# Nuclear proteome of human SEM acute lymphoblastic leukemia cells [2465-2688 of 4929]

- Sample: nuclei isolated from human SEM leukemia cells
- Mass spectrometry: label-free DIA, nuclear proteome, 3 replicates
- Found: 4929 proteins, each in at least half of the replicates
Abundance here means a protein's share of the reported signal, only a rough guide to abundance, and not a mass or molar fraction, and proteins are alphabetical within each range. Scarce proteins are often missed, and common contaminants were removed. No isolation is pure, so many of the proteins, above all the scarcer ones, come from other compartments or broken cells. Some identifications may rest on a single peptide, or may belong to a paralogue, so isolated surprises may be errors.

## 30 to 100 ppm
- ABI3 [Q9P2A4]: known location: cytoplasm
- ACBD3 [Q9H3P7]: known location: Golgi and mitochondrion
- ACTR6 [Q9GZN1]: known location: cytoplasm and cytoskeleton
- ADAM19 [Q9H013]: known location: membrane
- ADD2 [P35612]: known location: cytoplasm and cytoskeleton
- ANAPC4 [Q9UJX5]: known location: nucleus
- ANPEP [P15144]: known location: cell membrane
- AP3B1 [O00203]: known location: cytoplasmic vesicle and clathrin-coated vesicle membrane
- ARHGAP15 [Q53QZ3]: known location: cytoplasm and membrane
- ARHGDIB [P52566]: known location: cytoplasm and cytosol
- ARMC8 [Q8IUR7]: known location: nucleus and cytoplasm
- ATP1B3 [P54709]: known location: apical cell membrane and basolateral cell membrane
- ATP5IF1 [Q9UII2]: known location: mitochondrion
- ATP6V0D1 [P61421]: known location: membrane and lysosome
- ATP8B4 [Q8TF62]: known location: cell membrane and Golgi
- ATRX [P46100]: known location: nucleus and chromosome
- AVEN [Q9NQS1]: known location: endomembrane system
- B3GALT6 [Q96L58]: known location: Golgi
- BABAM2 [Q9NXR7]: known location: cytoplasm and nucleus
- BAP18
- BBX [Q8WY36]: known location: nucleus
- BCOR [Q6W2J9]: known location: nucleus
- BEND5 [Q7L4P6]
- BET1L [Q9NYM9]: known location: Golgi
- BSDC1 [Q9NW68]
- CBL [P22681]: known location: cytoplasm and cell membrane
- CBLL1 [Q75N03]: known location: nucleus and nucleoplasm
- CBR4 [Q8N4T8]: known location: mitochondrion
- CBX8 [Q9HC52]: known location: nucleus
- CCNL2 [Q96S94]: known location: nucleus and nucleoplasm
- CCNT1 [O60563]: known location: nucleus
- CD22 [P20273]: known location: cell membrane
- CDK5 [Q00535]: known location: cytoplasm and nucleus
- CEP170 [Q5SW79]: known location: cytoplasm and cytoskeleton
- CETN2 [P41208]: known location: cytoplasm and cytoskeleton
- CHMP2A [O43633]: known location: late endosome membrane and nucleus
- CHMP4B [Q9H444]: known location: cytoplasm and cytosol
- CHMP6 [Q96FZ7]: known location: endomembrane system and endosome membrane
- CLASP2 [O75122]: known location: cytoplasm and cytoskeleton
- CLNS1A [P54105]: known location: cytoplasm and cytosol
- CLPP [Q16740]: known location: mitochondrion
- CLPTM1L [Q96KA5]: known location: endoplasmic reticulum
- CNTRL [Q7Z7A1]: known location: cytoplasm and cytoskeleton
- COPS5 [Q92905]: known location: cytoplasm and cytosol
- COPS6 [Q7L5N1]: known location: nucleus and cytoplasm
- COPS7B [Q9H9Q2]: known location: cytoplasm and nucleus
- CPOX [P36551]: known location: mitochondrion
- CRKL [P46109]
- CTNNB1 [P35222]: known location: cytoplasm and nucleus
- DBR1 [Q9UK59]: known location: nucleus
- DCAF1 [Q9Y4B6]: known location: cytoplasm and nucleus
- DDX18 [Q9NVP1]: known location: nucleus and nucleolus
- DHX33 [Q9H6R0]: known location: nucleus and nucleolus
- DLAT [P10515]: known location: mitochondrion
- DNAJB6 [O75190]: known location: cytoplasm and perinuclear region
- DNAJC13 [O75165]: known location: early endosome and early endosome membrane
- DNAJC21 [Q5F1R6]: known location: cytoplasm and nucleus
- DNAJC7 [Q99615]: known location: cytoplasm and nucleus
- DPM1 [O60762]: known location: endoplasmic reticulum
- DSCC1 [Q9BVC3]: known location: nucleus
- EAPP [Q56P03]: known location: cytoplasm and nucleus
- EIF2B1 [Q14232]: known location: cytoplasm and cytosol
- EIPR1 [Q53HC9]: known location: Golgi
- EPC1 [Q9H2F5]: known location: nucleus and cytoplasm
- ERAL1 [O75616]: known location: mitochondrion
- ERI1 [Q8IV48]: known location: cytoplasm and nucleus
- ESS2 [Q96DF8]: known location: nucleus
- ETV6 [P41212]: known location: nucleus
- FAM210B [Q96KR6]: known location: mitochondrion
- FBRS [Q9HAH7]
- FBXL19 [Q6PCT2]: known location: cytoplasm and nucleus
- FBXO38 [Q6PIJ6]: known location: cytoplasm and cytosol
- FBXW11 [Q9UKB1]: known location: cytoplasm and nucleus
- FECH [P22830]: known location: mitochondrion
- FKBP11 [Q9NYL4]: known location: membrane
- FLII [Q13045]: known location: nucleus and cytoplasm
- FLT1 [P17948]: known location: cell membrane and endosome
- FOXK1 [P85037]: known location: nucleus and cytoplasm
- FYTTD1 [Q96QD9]: known location: nucleus and nucleoplasm
- GLYR1 [Q49A26]: known location: nucleus and chromosome
- GMFG [O60234]
- GNAQ [P50148]: known location: cell membrane and Golgi
- GPALPP1 [Q8IXQ4]
- GTF2H1 [P32780]: known location: nucleus
- GTF2H3 [Q13889]: known location: nucleus
- HAUS5 [O94927]: known location: cytoplasm and cytoskeleton
- HEXIM1 [O94992]: known location: nucleus and cytoplasm
- HIP1 [O00291]: known location: cytoplasm and nucleus
- HIRA [P54198]: known location: nucleus and pml body
- HLA-B [P01889]: known location: cell membrane and endoplasmic reticulum
- HM13 [Q8TCT9]: known location: endoplasmic reticulum and membrane
- HMG20A [Q9NP66]: known location: nucleus
- HSDL2 [Q6YN16]: known location: peroxisome and mitochondrion
- IMPDH1 [P20839]: known location: cytoplasm and nucleus
- INO80C [Q6PI98]: known location: nucleus
- INTS12 [Q96CB8]: known location: nucleus
- ISG20 [Q96AZ6]: known location: nucleus and nucleolus
- JAGN1 [Q8N5M9]: known location: endoplasmic reticulum
- KAT2A [Q92830]: known location: nucleus and chromosome
- KCTD10 [Q9H3F6]: known location: nucleus
- KCTD15 [Q96SI1]: known location: nucleus
- KIF20B [Q96Q89]: known location: nucleus and cytoplasm
- KPNA1 [P52294]: known location: cytoplasm and nucleus
- KPNA3 [O00505]: known location: cytoplasm and nucleus
- LGALS9 [O00182]: known location: cytoplasm and nucleus
- LMBRD1 [Q9NUN5]: known location: endoplasmic reticulum and lysosome
- LRCH3 [Q96II8]: known location: cytoplasm
- LRRC8C [Q8TDW0]: known location: cell membrane and endoplasmic reticulum
- LSM14B [Q9BX40]: known location: cytoplasm and cytoplasmic ribonucleoprotein granule
- LYN [P07948]: known location: cell membrane and nucleus
- MAP4K5 [Q9Y4K4]: known location: cytoplasm
- MARK2 [Q7KZI7]: known location: cell membrane and cytoplasm
- MCAT [Q8IVS2]: known location: mitochondrion
- MED19 [A0JLT2]: known location: nucleus
- MEMO1 [Q9Y316]
- MIF4GD [A9UHW6]: known location: cytoplasm and nucleus
- MNT [Q99583]: known location: nucleus
- MRPL20 [Q9BYC9]: known location: mitochondrion
- MRPL32 [Q9BYC8]: known location: mitochondrion
- MRPL42 [Q9Y6G3]: known location: mitochondrion
- MRPS24 [Q96EL2]: known location: mitochondrion
- MTIF2 [P46199]: known location: mitochondrion
- MVD [P53602]: known location: cytoplasm
- MYH10 [P35580]: known location: cell projection and lamellipodium
- NCSTN [Q92542]: known location: membrane and cytoplasmic vesicle membrane
- NDUFA3 [O95167]: known location: mitochondrion
- NECAP1 [Q8NC96]: known location: cytoplasmic vesicle and clathrin-coated vesicle membrane
- NEDD1 [Q8NHV4]: known location: cytoplasm and cytoskeleton
- NEMF [O60524]: known location: cytoplasm and cytosol
- NF2 [P35240]: known location: cell projection and filopodium membrane
- NIPSNAP1 [Q9BPW8]: known location: mitochondrion
- NKAPD1 [Q6ZUT1]
- NME4 [O00746]: known location: mitochondrion
- NOB1 [Q9ULX3]: known location: nucleus
- NOP10 [Q9NPE3]: known location: nucleus and nucleolus
- NUFIP2 [Q7Z417]: known location: nucleus and cytoplasm
- NUP214 [P35658]: known location: nucleus and nuclear pore complex
- NUP58 [Q9BVL2]: known location: nucleus and nuclear pore complex
- OPA1 [O60313]: known location: mitochondrion
- OXSM [Q9NWU1]: known location: mitochondrion
- PAIP1 [Q9H074]: known location: cytoplasm
- PARP12 [Q9H0J9]: known location: nucleus and Golgi
- PEX14 [O75381]: known location: peroxisome
- PHF14 [O94880]: known location: nucleus and chromosome
- PI4KA [P42356]: known location: cytoplasm and cell membrane
- PIAS2 [O75928]: known location: nucleus and pml body
- PINX1 [Q96BK5]: known location: nucleus and nucleolus
- POLR3D [P05423]: known location: nucleus
- PPID [Q08752]: known location: cytoplasm and nucleus
- PPP2R1B [P30154]
- PPP3CA [Q08209]: known location: cytoplasm and cell membrane
- PPP4R2 [Q9NY27]: known location: cytoplasm and cytoskeleton
- PPP4R3A [Q6IN85]: known location: cytoplasm and cytoskeleton
- PRDM10 [Q9NQV6]: known location: nucleus
- PRKAB1 [Q9Y478]
- PSMD13 [Q9UNM6]
- PSMD4 [P55036]
- PSME1 [Q06323]
- RAB2A [P61019]: known location: endoplasmic reticulum and melanosome
- RAB6A [P20340]: known location: Golgi and cytoplasmic vesicle
- RAB8A [P61006]: known location: cell membrane and Golgi
- RAMAC [Q9BTL3]: known location: nucleus
- RAP2B [P61225]: known location: recycling endosome membrane
- RBBP6 [Q7Z6E9]: known location: nucleus and nucleolus
- RBIS [Q8N0T1]: known location: nucleus and nucleolus
- RBM28 [Q9NW13]: known location: nucleus and nucleolus
- RBMX2 [Q9Y388]: known location: nucleus
- RCOR3 [Q9P2K3]: known location: nucleus
- RERE [Q9P2R6]: known location: nucleus
- REV1 [Q9UBZ9]: known location: nucleus
- RIOK1 [Q9BRS2]: known location: cytoplasm and cytosol
- RNASEL [Q05823]: known location: cytoplasm and mitochondrion
- RPL13 [P26373]: known location: cytoplasm
- RPS24 [P62847]: known location: cytoplasm and nucleus
- RPUSD3 [Q6P087]: known location: mitochondrion
- RYBP [Q8N488]: known location: nucleus and cytoplasm
- SAP30 [O75446]: known location: nucleus
- SCAI [Q8N9R8]: known location: membrane and nucleus
- SDF2L1 [Q9HCN8]: known location: endoplasmic reticulum
- SDHA [P31040]: known location: mitochondrion
- SETD2 [Q9BYW2]: known location: nucleus and chromosome
- SLBP [Q14493]: known location: cytoplasm and nucleus
- SLC2A1 [P11166]: known location: cell membrane and melanosome
- SLC4A1AP [Q9BWU0]: known location: nucleus and cytoplasm
- SPATA20 [Q8TB22]: known location: secreted
- SPZ1 [Q9BXG8]: known location: cytoplasm and nucleus
- STUB1 [Q9UNE7]: known location: cytoplasm and nucleus
- STX4 [Q12846]: known location: cell membrane and cell projection
- STX8 [Q9UNK0]: known location: membrane
- SUMO2 [P61956]: known location: nucleus and pml body
- SUPT7L [O94864]: known location: nucleus
- TAF15 [Q92804]: known location: nucleus and cytoplasm
- TAF7 [Q15545]: known location: nucleus
- TAF9 [Q16594]: known location: nucleus
- TAF9B [Q9HBM6]: known location: nucleus
- TBRG4 [Q969Z0]: known location: mitochondrion
- TCF25 [Q9BQ70]: known location: nucleus and cytoplasm
- TDRD3 [Q9H7E2]: known location: cytoplasm and nucleus
- TFDP1 [Q14186]: known location: nucleus and cytoplasm
- TIMM8B [Q9Y5J9]: known location: mitochondrion
- TM7SF2 [O76062]: known location: microsome membrane and endoplasmic reticulum
- TMED3 [Q9Y3Q3]: known location: endoplasmic reticulum and Golgi
- TMED5 [Q9Y3A6]: known location: endoplasmic reticulum and Golgi
- TMEM167A [Q8TBQ9]: known location: Golgi
- TRAPPC4 [Q9Y296]: known location: postsynaptic cell membrane and Golgi
- TRIM11 [Q96F44]: known location: cytoplasm and nucleus
- TUBGCP3 [Q96CW5]: known location: cytoplasm and cytoskeleton
- TXNDC5 [Q8NBS9]: known location: endoplasmic reticulum
- UBR7 [Q8N806]
- USF1 [P22415]: known location: nucleus
- USF2 [Q15853]: known location: nucleus
- VPS33A [Q96AX1]: known location: cytoplasmic vesicle and late endosome membrane
- VTI1A [Q96AJ9]: known location: cytoplasmic vesicle and Golgi
- WASF1 [Q92558]: known location: cytoplasm and cytoskeleton
- WRN [Q14191]: known location: nucleus and nucleolus
- XPA [P23025]: known location: nucleus
- XPNPEP3 [Q9NQH7]: known location: mitochondrion and cytoplasm
- YTHDC2 [Q9H6S0]: known location: cytoplasm and perinuclear region
- ZBTB2 [Q8N680]: known location: nucleus
- ZC3H8 [Q8N5P1]: known location: nucleus
- ZKSCAN3 [Q9BRR0]: known location: nucleus and cytoplasm
- ZMYM4 [Q5VZL5]
- ZNF318 [Q5VUA4]: known location: nucleus
- ZNF644 [Q9H582]: known location: nucleus